== Rattus norvegicus Basp1 (Brain acid soluble protein 1) ==

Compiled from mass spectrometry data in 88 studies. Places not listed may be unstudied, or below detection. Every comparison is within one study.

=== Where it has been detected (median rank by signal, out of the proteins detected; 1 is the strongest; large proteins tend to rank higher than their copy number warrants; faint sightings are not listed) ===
bone marrow mesenchymal stromal cells; #69 of 7300 (1 study)
nucleus accumbens; #66 of 5900 (2 studies, 46 to 87)
visual cortex; #45 of 1900 (1 study)
neocortex; #75 of 3300 (1 study)
hippocampus; #93 of 3100 (9 studies, middle half 20 to 250)
cultured neuronal cells; #160 of 6300 (1 study)
brain; #140 of 3200 (9 studies, middle half 120 to 590)
medial amygdala; #180 of 4500 (1 study)
urine; #130 of 1900 (1 study)
retina; #71 of 520 (2 studies, 31 to 110)
ependymal cells; #110 of 1100 (1 study)
frontal cortex; #330 of 5800 (2 studies, 100 to 550)
cardiac fibroblasts; #280 of 2800 (1 study)
cortical neurons; #330 of 3300 (2 studies, 320 to 330)
kidney tubules; #440 of 5900 (1 study)
spinal cord; #460 of 5500 (4 studies, 160 to 1100)
atrial cardiomyocytes; #410 of 4400 (1 study)
lateral septum; #400 of 3800 (1 study)
neurointermediate lobe of pituitary; #570 of 7400 (2 studies, 250 to 900)
cardiomyocytes; #480 of 4000 (3 studies, 300 to 740)
cerebellar white matter; #640 of 4900 (1 study)
heart primordium; #780 of 7200 (1 study)
kidney; #720 of 5100 (5 studies, 210 to 1400)
cerebral cortex; #720 of 3900 (1 study)
primitive heart tube; #970 of 7100 (1 study)
INS-1 832/13 cells; #700 of 3200 (1 study)
cardiomyocyte-neuron co-culture; #620 of 2500 (1 study)
astrocytes; #790 of 3700 (1 study)
glomerulus; #1100 of 6200 (1 study)
trigeminal ganglion; #1000 of 4800 (1 study)
cochlea; #670 of 2000 (1 study)
cerebellum molecular layer; #1100 of 5100 (1 study)
lung; #1700 of 7600 (2 studies, 1200 to 2200)
testis; #1100 of 3000 (4 studies, 290 to 2100)
PC12 cells; #1200 of 3600 (3 studies, 150 to 1800)
biotube graft; #840 of 1600 (1 study)
bronchoalveolar lavage fluid; #760 of 1100 (1 study)
colon; #1100 of 1800 (1 study)
INS-1 cells; #2200 of 5000 (1 study)
liver; #1700 of 2900 (2 studies, 1500 to 1900)
R28 cells; #2300 of 4200 (1 study)
heart left ventricle; #2000 of 3300 (1 study)
submandibular gland; #2600 of 4700 (1 study)
INS-1E cells; #3200 of 6300 (2 studies, 1200 to 5300)
skeletal muscle; #2400 of 3400 (1 study)
heart; #3000 of 4400 (3 studies, 1400 to 4000)

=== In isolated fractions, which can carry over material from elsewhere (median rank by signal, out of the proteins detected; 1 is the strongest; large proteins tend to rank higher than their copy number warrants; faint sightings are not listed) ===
frontal cortex, synaptosomes; #56 of 6700 (1 study)
prefrontal cortex, synaptosol; #49 of 850 (1 study)
prefrontal cortex, synaptosomes; #83 of 1800 (1 study)
prefrontal cortex, non-synaptic mitochondria; #63 of 960 (1 study)
PC12 cells, culture medium; #87 of 1200 (1 study)
urine, extracellular vesicles; #67 of 410 (1 study)
L6 myoblasts, membranes; #270 of 6200 (1 study)
spermatids, manchette; #140 of 1700 (1 study)
cardiomyocytes, membranes and myofilaments; #150 of 1500 (1 study)
prefrontal cortex, cytosol; #160 of 1200 (2 studies)
cultured neurons, membranes; #260 of 2300 (1 study)
brain, synaptic vesicles; #430 of 2300 (2 studies, 120 to 740)
INS-1E cells, membranes; #2600 of 9300 (1 study)
INS-1E cells, nucleus; #2600 of 9300 (1 study)

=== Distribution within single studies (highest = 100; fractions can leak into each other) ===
brain 100, kidney 8, testis 6, spleen 2, down to lung 1
kidney 100, testis 95, lung 17, skeletal muscle 12
fractions of INS-1E cells: nucleus 100, membranes 62, whole 25, cytoplasm 20

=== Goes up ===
colonic epithelial cells isolated from male Wistar Munich rats; bile acid diet (1% w/w, 10 days) vs control diet: 1.3× (n=5)
neonatal rat ventricular myocytes in culture; Tbx18 transduction vs GFP transduction: 1.4× (n=5)
rat PC12 cells (total cell lysate); ATG5 knockout vs wild type: 2.2× (n=3)
rat RCS chondrosarcoma cells; Torin1 vs untreated, wild type: 2.8× (n=4)

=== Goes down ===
ventricular heart tissue of 3-week-old rats; Rbm20 knockout vs wild type: 1.6× (n=8)
primary cells from DMBA-induced mammary tumours of female Wistar rats, expanded in culture; 3D spheroid culture vs 2D monolayer culture: 2× (n=5)

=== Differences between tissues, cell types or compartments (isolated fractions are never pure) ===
Rattus norvegicus brain; synaptic vesicle fraction vs synaptosome fraction: 1.8× lower (n=3)
Rattus norvegicus; brain vs liver: quantified only in brain (n=3)
Rattus norvegicus; cardiac fibroblasts vs cardiomyocytes: 2.9× higher (n=3)
femoral bone tissue of rats; defect callus with scaffold vs contralateral bone, diabetic rats, 21 days: 1.8× higher (n=4)
Rattus norvegicus INS-1E cells; cytoplasm vs total lysate: 1.8× lower (n=3)
Rattus norvegicus INS-1E cells; membrane fraction vs total lysate: 2.1× higher (n=3)
Rattus norvegicus INS-1E cells; nucleus vs total lysate: 3.3× higher (n=3)
Rattus norvegicus; kidney vs lung: 8.2× higher (n=8, technical repeats)
Rattus norvegicus; tubules vs glomeruli, after ex vivo perifusion: 5.6× higher (n=3)
Rattus norvegicus; liver vs brain: quantified only in brain (n=8, technical repeats)
Rattus norvegicus; lung vs kidney: 6.5× lower (n=4)
Rattus norvegicus; skeletal muscle vs liver, both fresh frozen: 2.5× higher (n=4)
Rattus norvegicus; leg muscle vs kidney: 7.5× lower (n=4)
Rattus norvegicus; testis vs liver, both fresh frozen: 19× higher (n=4)

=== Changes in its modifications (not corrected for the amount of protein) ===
S189 phosphorylation (Q05175): differentiated rat L6 myotubes; hyperosmotic stress vs untreated: 1.8× higher (n=3)
S212 phosphorylation (Q05175): differentiated rat L6 myotubes; aripiprazole vs untreated: quantified only in aripiprazole (n=4)
S215 phosphorylation (Q05175): differentiated rat L6 myotubes; aripiprazole vs untreated: quantified only in aripiprazole (n=4)